## MRC1, Macrophage mannose receptor 1 in Macaca mulatta

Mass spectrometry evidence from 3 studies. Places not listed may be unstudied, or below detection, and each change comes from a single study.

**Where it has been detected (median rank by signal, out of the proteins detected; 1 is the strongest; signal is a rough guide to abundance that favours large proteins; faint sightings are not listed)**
• cerebrospinal fluid  no. 280 of 750 (1 study)
• lung  no. 1100 of 6200 (1 study)
• spleen  no. 1200 of 6400 (1 study)
• liver  no. 1400 of 4900 (1 study)
• cecum  no. 1900 of 6500 (1 study)
• adrenal gland  no. 2200 of 7100 (1 study)
• skin of back  no. 2000 of 5300 (1 study)
• facial skin  no. 1700 of 3400 (1 study)
• thyroid gland  no. 2200 of 5000 (1 study)
• aortic arch  no. 2300 of 4800 (1 study)
• stomach  no. 2700 of 6600 (1 study)
• thymus  no. 2800 of 6800 (1 study)
• ileocecum  no. 2400 of 5300 (1 study)
• duodenum  no. 2600 of 5900 (1 study)
• carotid artery  no. 2500 of 4500 (1 study)
• pancreas  no. 2800 of 5300 (1 study)
• femoral artery  no. 2300 of 3500 (1 study)
• ovary  no. 3000 of 4400 (1 study)
• kidney  no. 4100 of 5900 (1 study)
• fallopian tube  no. 4300 of 6400 (1 study)

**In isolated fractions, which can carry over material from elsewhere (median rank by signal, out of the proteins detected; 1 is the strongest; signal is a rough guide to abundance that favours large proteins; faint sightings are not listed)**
• amniotic fluid, depleted of abundant proteins  no. 330 of 1300 (1 study)

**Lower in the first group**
• gestation day 110 vs day 85 [albumin-depleted amniotic fluid from pregnant rhesus macaques]: 2.3x (n=7)
• gestation day 135 vs day 85 [albumin-depleted amniotic fluid from pregnant rhesus macaques]: 2.4x (n=7)